# Fecal lipids of germ-free C57BL/6 mice by C8 reversed-phase LC-MS in positive mode

Fecal pellets from adult germ-free C57BL/6 mice of both sexes were extracted with isopropanol. Lipids were profiled by untargeted C8 reversed-phase LC-MS in positive ion mode. Without gut microbes, dietary and host lipids pass through the intestine without bacterial modification.

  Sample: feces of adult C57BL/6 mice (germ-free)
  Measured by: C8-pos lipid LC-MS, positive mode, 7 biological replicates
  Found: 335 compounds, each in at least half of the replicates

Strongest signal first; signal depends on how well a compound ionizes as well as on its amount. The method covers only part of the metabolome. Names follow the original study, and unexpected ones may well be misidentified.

| Rank | Compound |
| --- | --- |
| 1 | MG 18:2 |
| 2 | MG 16:0 |
| 3 | MG 18:0 |
| 4 | PC 34:2 |
| 5 | DG 36:4 |
| 6 | TG 54:6 |
| 7 | PC 36:4 |
| 8 | PC 36:2 |
| 9 | PC 34:1 |
| 10 | LPC 16:0 |
| 11 | PC 36:3 |
| 12 | PC 38:3 |
| 13 | TG 52:4 |
| 14 | TG 54:5 |
| 15 | LPC 18:0 |
| 16 | DG 36:3 |
| 17 | DG 34:2 |
| 18 | LPC 17:0 |
| 19 | MG 18:1 |
| 20 | TG 52:3 |
| 21 | TG 54:4 |
| 22 | TG 54:7 |
| 23 | DG 36:2 |
| 24 | MG 14:0 |
| 25 | TG 52:2 |
| 26 | LPC 18:2 |
| 27 | PC 38:4 |
| 28 | TG 54:3 |
| 29 | LPC 18:1 |
| 30 | TG 50:2 |
| 31 | PC 32:0 |
| 32 | DG 34:1 |
| 33 | DG 36:5 |
| 34 | TG 52:5 |
| 35 | DG 34:0 |
| 36 | CE 20:2 |
| 37 | MG 20:0 |
| 38 | SM 34:1;O2 |
| 39 | PC 36:1 |
| 40 | TG 50:1 |
| 41 | Coenzyme Q9 |
| 42 | MG 17:0 |
| 43 | DG 36:0 |
| 44 | PC 28:0 |
| 45 | PC 31:1 |
| 46 | DG 34:3 |
| 47 | LPE 18:0 |
| 48 | alpha-Tocopherol |
| 49 | TG 54:2 |
| 50 | PC 34:3 |
| 51 | PC 32:1 |
| 52 | TG 52:1 |
| 53 | PC O-36:3 |
| 54 | PC P-36:4 or PC O-36:5 |
| 55 | DG 32:0 |
| 56 | TG 48:0 |
| 57 | TG 50:3 |
| 58 | Sitosterol |
| 59 | CE 20:1 |
| 60 | DG 36:1 |
| 61 | CE 19:2 |
| 62 | LPC P-16:0 |
| 63 | CE 20:3 |
| 64 | PC P-34:1 or PC O-34:2 |
| 65 | TG 56:4 |
| 66 | TG 50:0 |
| 67 | SM 34:0;O2 |
| 68 | PC 38:6 |
| 69 | TG 54:8 |
| 70 | PE 36:2 |
| 71 | LPC 22:1 |
| 72 | TG 56:5 |
| 73 | PE 38:4 |
| 74 | Cer 34:1;O2 |
| 75 | CE 22:3 |
| 76 | PE P-34:1 |
| 77 | CE 19:1 |
| 78 | PC 34:0 |
| 79 | TG 56:3 |
| 80 | LPC 23:0 |
| 81 | LPE 22:0 |
| 82 | LPC 24:1 |
| 83 | DG 38:3 |
| 84 | PC P-34:2 or PC O-34:3 |
| 85 | MG 16:1 |
| 86 | PC 30:0 |
| 87 | MG 22:0 |
| 88 | TG 51:4 |
| 89 | MG 20:4 |
| 90 | PC O-34:1 |
| 91 | MG 24:0 |
| 92 | CE 18:2 |
| 93 | Linoleoyl ethanolamide |
| 94 | PE 36:1 |
| 95 | PE P-38:5 |
| 96 | Cholestenone |
| 97 | TG 50:4 |
| 98 | DG 38:2 |
| 99 | PC 35:2 |
| 100 | CE 18:0 |
| 101 | TG 52:6 |
| 102 | LPC 20:1 |
| 103 | TG 48:2 |
| 104 | HexCer 34:2;O2 |
| 105 | DG 38:4 |
| 106 | Coenzyme Q10 |
| 107 | 5-Cholesten-3-one |
| 108 | PE 34:2 |
| 109 | TG 48:1 |
| 110 | PE 36:3 |
| 111 | TG 46:0 |
| 112 | TG 52:0 |
| 113 | TG 54:1 |
| 114 | DG 32:2 |
| 115 | LPC 22:0 |
| 116 | DG 32:1 |
| 117 | Cer 42:0;O2 |
| 118 | PE P-36:2 or PE O-36:3 |
| 119 | TG 56:2 |
| 120 | LPE 16:0 |
| 121 | SM 42:2;O2 |
| 122 | PC 38:2 |
| 123 | DG 36:6 |
| 124 | gamma-Tocopherol |
| 125 | PC 40:6 |
| 126 | CE 18:1 |
| 127 | PE P-36:1 or PE O-36:2 |
| 128 | PC 33:1 |
| 129 | PC 33:2 |
| 130 | TG 58:4 |
| 131 | TG 44:0 |
| 132 | LPC 24:0 |
| 133 | DG 38:6 |
| 134 | PI 34:2 |
| 135 | TG 42:0 |
| 136 | PE P-38:6 |
| 137 | PC 35:1 |
| 138 | TG 56:8 |
| 139 | LPC 20:0 |
| 140 | DG 30:0 |
| 141 | PC P-38:5 |
| 142 | PC 31:0 |
| 143 | CE 22:2 |
| 144 | TG 58:3 |
| 145 | SM 36:1;O2 |
| 146 | MG 15:0 |
| 147 | LPE 18:2 |
| 148 | SM 40:1;O2 |
| 149 | PE 38:3 |
| 150 | LPC P-18:1 |
| 151 | PE 34:1 |
| 152 | LPC 19:0 |
| 153 | TG 53:4 |
| 154 | PE O-36:4 |
| 155 | LPE 18:1 |
| 156 | TG 58:2 |
| 157 | Cer 44:1;O2 |
| 158 | LPC 16:1 |
| 159 | TG 48:3 |
| 160 | TG 53:3 |
| 161 | Cer 42:1;O2 |
| 162 | TG 38:2 |
| 163 | SM 33:1;O2 |
| 164 | Cer 43:1;O2 |
| 165 | PE P-34:2 |
| 166 | PE 38:5 |
| 167 | SM 42:1;O2 |
| 168 | PE P-38:4 |
| 169 | Lanosterol |
| 170 | TG 46:1 |
| 171 | DG 38:5 |
| 172 | TG 46:2 |
| 173 | MG 19:0 |
| 174 | PC 35:3 |
| 175 | TG 53:2 |
| 176 | PE 36:4 |
| 177 | PC 40:4 |
| 178 | DG 35:2 |
| 179 | LPC P-18:0 |
| 180 | PC 40:5 |
| 181 | TG 40:0 |
| 182 | LPC 18:3 |
| 183 | PC 37:4 |
| 184 | PC 34:4 |
| 185 | PE P-40:4 or PE O-40:5 |
| 186 | CE 19:0 |
| 187 | PC 29:0 |
| 188 | TG 42:2 |
| 189 | CE 20:4 |
| 190 | TG 54:0 |
| 191 | Palmitoylethanolamide |
| 192 | PC P-36:2 |
| 193 | DG 38:1 |
| 194 | TG 53:5 |
| 195 | TG 58:5 |
| 196 | LPC 15:0 |
| 197 | TG 40:2 |
| 198 | TG 60:3 |
| 199 | Cer 40:0;O2 |
| 200 | LPC 26:0 |
| 201 | PC 40:2 |
| 202 | PC O-38:4 |
| 203 | LPE 24:0 |
| 204 | CE 17:0 |
| 205 | PC 30:1 |
| 206 | PC O-36:2 |
| 207 | TG 50:5 |
| 208 | Cer 38:0;O2 |
| 209 | HexCer 34:1;O2 |
| 210 | PC P-38:6 |
| 211 | TG 53:6 |
| 212 | PE P-40:6 or PE O-40:7 |
| 213 | PC 37:2 |
| 214 | TG 47:0 |
| 215 | LPC O-16:0 |
| 216 | PC P-32:0 |
| 217 | Cholesterol |
| 218 | Cer 41:0;O2 |
| 219 | TG 40:1 |
| 220 | PC O-32:1 |
| 221 | HexCer 44:3;O2 |
| 222 | PC 40:7 |
| 223 | TG 49:0 |
| 224 | TG 45:0 |
| 225 | Cer 36:1;O2 |
| 226 | PC 33:0 |
| 227 | TG 51:5 |
| 228 | LPC 14:0 |
| 229 | TG 51:2 |
| 230 | TG 53:1 |
| 231 | Cer 42:2;O2 |
| 232 | TG 38:1 |
| 233 | Campesterol |
| 234 | TG 44:3 |
| 235 | TG 42:1 |
| 236 | PC P-38:4 |
| 237 | CE 18:3 |
| 238 | TG 60:2 |
| 239 | TG 51:0 |
| 240 | PE 32:1 |
| 241 | CE 16:0 |
| 242 | LPC O-18:1 |
| 243 | PC 42:2 |
| 244 | TG 55:4 |
| 245 | HexCer 43:3;O2 |
| 246 | PE P-38:1 |
| 247 | SM 34:2;O2 |
| 248 | TG 44:1 |
| 249 | LPC 20:2 |
| 250 | Cer 40:1;O2 |
| 251 | DG 31:0 |
| 252 | Cer 38:1;O2 |
| 253 | TG 56:1 |
| 254 | PE P-40:4 |
| 255 | PE 32:0 |
| 256 | TG 54:9 |
| 257 | PC 38:1 |
| 258 | PE 38:6 |
| 259 | SM 41:1;O2 |
| 260 | Oleoyl ethanolamide |
| 261 | TG 51:3 |
| 262 | TG 55:3 |
| 263 | PC 36:0 |
| 264 | 14-Demethyllanosterol |
| 265 | Cer 41:1;O2 |
| 266 | PE P-40:7 |
| 267 | PC O-34:0 |
| 268 | LPC O-18:0 |
| 269 | CE 22:1 |
| 270 | TG 44:2 |
| 271 | HexCer 44:4;O2 |
| 272 | DG 35:1 |
| 273 | TG 58:1 |
| 274 | SM 38:1;O2 |
| 275 | PC 35:4 |
| 276 | PC P-36:1 |
| 277 | DG 34:4 |
| 278 | PE P-38:3 |
| 279 | LPC P-20:0 |
| 280 | PC O-38:7 |
| 281 | TG 43:0 |
| 282 | PE P-38:2 |
| 283 | TG 51:1 |
| 284 | HexCer 42:1;O2 |
| 285 | PC 40:1 |
| 286 | TG 47:2 |
| 287 | Squalene |
| 288 | PC O-36:1 |
| 289 | SM 36:0;O2 |
| 290 | CE 22:4 |
| 291 | TG 57:3 |
| 292 | PE 34:3 |
| 293 | DG 30:2 |
| 294 | LPC 20:3 |
| 295 | delta-Tocopherol |
| 296 | DG 33:1 |
| 297 | DG 30:1 |
| 298 | MG 14:1 |
| 299 | 7-Dehydrodesmosterol |
| 300 | LPC P-17:0 |
| 301 | LPC O-20:0 |
| 302 | TG 49:1 |
| 303 | TG 49:2 |
| 304 | PE P-32:1 |
| 305 | PC O-38:2 |
| 306 | PE P-42:5 or PE O-42:6 |
| 307 | SM 40:2;O2 |
| 308 | MG 21:0 |
| 309 | PC 42:1 |
| 310 | LPE P-18:0 |
| 311 | LPC 25:0 |
| 312 | PC O-36:0 |
| 313 | HexCer 43:4;O2 |
| 314 | HexCer 42:2;O2 |
| 315 | LPC O-22:0 |
| 316 | TG 47:1 |
| 317 | CE 22:6 |
| 318 | PC O-33:1 |
| 319 | CE 16:2 |
| 320 | PE P-35:1 |
| 321 | PC P-31:0 |
| 322 | PC P-34:0 or PC O-34:1 |
| 323 | PE P-32:0 |
| 324 | LPC O-24:1 |
| 325 | SM 35:1;O2 |
| 326 | CE 22:5 |
| 327 | TG 45:1 |
| 328 | LPC O-22:1 |
| 329 | LPE 22:1 |
| 330 | HexCer 38:1;O2 |
| 331 | Cer 43:2;O2 |
| 332 | TG 43:1 |
| 333 | LPC P-24:1 |
| 334 | HexCer 36:1;O2 |
| 335 | PC O-27:0 |

Monoacylglycerols, especially MG 18:2, lead the list, followed by phosphatidylcholines, di- and triacylglycerols and lysophosphatidylcholines. These likely reflect dietary fat, its digestion products, and shed host membranes. Plant sterols such as sitosterol and campesterol point to the chow diet, and free cholesterol ranks low, possibly in part because it ionizes poorly in positive electrospray.